**VAT1 (Synaptic vesicle membrane protein VAT-1 homolog) in Macaca mulatta [Q3I1S1]**

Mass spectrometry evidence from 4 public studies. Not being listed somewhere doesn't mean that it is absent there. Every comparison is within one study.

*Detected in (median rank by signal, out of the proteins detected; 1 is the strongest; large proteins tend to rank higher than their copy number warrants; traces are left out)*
pituitary gland | no. 91 of 7200 (1 study)
uterus | no. 240 of 4800 (1 study)
hypothalamus | no. 290 of 6100 (1 study)
ovary | no. 260 of 4400 (1 study)
fallopian tube | no. 480 of 6400 (1 study)
thyroid gland | no. 470 of 5000 (1 study)
carotid artery | no. 540 of 4500 (1 study)
stomach | no. 820 of 6600 (1 study)
spleen | no. 960 of 6400 (1 study)
dorsolateral prefrontal cortex | no. 400 of 1100 (1 study)
entorhinal cortex | no. 450 of 1300 (1 study)
primary visual cortex | no. 470 of 1200 (1 study)
seminal plasma | no. 550 of 1600 (1 study)
liver | no. 1000 of 4900 (1 study)
femoral vein | no. 830 of 3300 (1 study)
frontal pole | no. 1100 of 6000 (1 study)
superior temporal gyrus | no. 1100 of 6000 (1 study)
duodenum | no. 1400 of 5900 (1 study)
femoral artery | no. 1100 of 3500 (1 study)
heart | no. 1700 of 3300 (1 study)

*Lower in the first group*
gestation day 135 vs day 85, in albumin-depleted amniotic fluid from pregnant rhesus macaques: 1.5-fold (n=7)
gestation day 135 vs day 110, in albumin-depleted amniotic fluid from pregnant rhesus macaques: 1.5-fold (n=7)